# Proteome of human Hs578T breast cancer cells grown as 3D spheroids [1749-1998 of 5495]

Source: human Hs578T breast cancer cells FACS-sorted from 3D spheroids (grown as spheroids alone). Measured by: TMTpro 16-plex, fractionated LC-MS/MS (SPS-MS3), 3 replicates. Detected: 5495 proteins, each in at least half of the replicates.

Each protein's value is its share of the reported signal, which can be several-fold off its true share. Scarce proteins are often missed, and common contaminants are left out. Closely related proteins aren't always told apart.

symbol	share (ppm)
SNF8	110
GBA1	110
MICAL3	110
STK10	110
GATAD2B	110
HAUS3	110
THOC5	110
FUCA2	110
LNPEP	110
MON2	110
GMFB	110
ERP44	110
NDUFV3	110
SNX7	110
PABPN1	110
ARMC1	110
CHMP5	110
PEPD	110
COL4A2	110
TNS1	110
GAK	110
ARL2	110
SYF2	110
COBLL1	110
NUP35	110
NOP58	110
COL6A2	110
GAR1	110
CLPX	110
EML1	110
SNX16	110
XPOT	110
DDX41	110
RCOR1	110
TBC1D5	110
SH3BGRL	110
ISOC1	110
NAA35	110
SLTM	110
ATP6V1H	110
URI1	110
CERT1	110
PAWR	110
TARDBP	110
BYSL	110
CAMK1D	110
CDC42BPA	110
RAB3GAP1	110
PANK2	110
PSMG2	110
POLR1C	110
IST1	110
WDR11	110
PRPF4	110
ARMC8	110
UBL4A	110
CCNB1	110
RBM8A	110
PPM1B	110
CSTF1	110
MAPK3	110
TOM1	110
DNM1	110
SPDL1	100
DNAJC9	100
SF3B6	100
NF2	100
PHPT1	100
DCPS	100
SFSWAP	100
KIF1C	100
HMOX1	100
CIC	100
PGM2L1	100
BCCIP	100
SNRPC	100
FAU	100
NOL11	100
APPL1	100
GNB2	100
NEDD8-MDP1	100
ZPR1	100
DSG2	100
RNF123	100
SYMPK	100
PUM3	100
GATAD2A	100
RNF213	100
CKB	100
CUX1	100
ACBD6	100
MORF4L1	100
SYTL4	100
DUSP12	100
PNPO	100
GNE	100
CTSZ	100
PANK4	100
PGRMC2	100
QRICH1	100
GOLGA1	100
CCNT1	100
ACAA1	100
NEMF	100
NOL10	100
NDRG3	100
SAP30BP	100
PRKAR2B	100
NAXE	100
TRIR	100
PCM1	100
PHLDB1	100
EGFR	100
UBE3A	100
DYRK1A	100
STAG2	100
GYS1	100
MEMO1	100
IPO4	100
ZNF232	100
AP3S1	100
REPS1	100
SMAP2	100
AK3	100
KYAT3	100
PDLIM4	100
FMR1	100
CBL	100
CBFB	100
PLA2G15	100
TTK	99
MPDZ	99
MAPKAPK2	99
CHAMP1	99
PUM1	99
PMM1	99
ARID1B	99
UBA3	99
SORCS2	99
DENR	99
VCPIP1	99
GRK2	99
WDHD1	99
USP13	99
RAB2A	98
SP100	98
HSPBP1	98
WDR43	98
OGFR	98
ANKZF1	98
PIN1	98
TNIK	98
PPT1	98
GOLIM4	98
JMJD6	98
ZW10	98
MYO9B	98
EIF2B4	98
NUP188	98
TBCE	98
IRF2BP2	98
STRN3	98
SIN3A	97
SPAG7	97
OGFOD1	97
CPQ	97
SARS2	97
PRKAG1	97
PPP4R3A	97
YEATS4	97
OPLAH	97
KAT7	97
DHX29	97
PACSIN3	97
ATXN2	97
ZRANB2	97
ESF1	97
RASA1	97
TRIM33	97
GALNT7	97
ACADSB	96
NUMB	96
FAIM	96
PDCD10	96
PIK3R1	96
USP48	96
SDHB	96
EXOSC2	96
ITCH	96
CACTIN	96
LMCD1	96
PCYOX1	96
TGFB1I1	96
AP1G1	96
RAB2B	95
USP24	95
NAPG	95
NUP37	95
EPN2	95
DDX50	95
UPP1	95
PCYT2	95
GALE	95
TRAPPC4	95
TYMS	95
EMC2	95
SNX8	95
CALCOCO1	95
ZC2HC1A	95
ENOPH1	95
DNAJC10	95
NFKB2	94
NEK9	94
PNO1	94
TBC1D9B	94
DVL2	94
LTV1	94
NDE1	94
RAB11FIP1	94
MORC2	94
AKAP17A	94
MORC3	94
WDR3	93
TRMT6	93
LUC7L2	93
WDR18	93
PAK4	93
PTGR2	93
RB1CC1	93
WDR26	93
PARD3	93
ERLIN2	93
ERBIN	93
ZNG1E	93
NAGLU	93
VAC14	93
EPM2AIP1	93
AFDN	93
RPL14	92
NDUFV1	92
SMC6	92
ZNF318	92
EIF3K	92
ARMC6	92
PPIP5K2	92
XPO7	92
RFC2	92
FOXO3	92
RPIA	92
RCOR3	92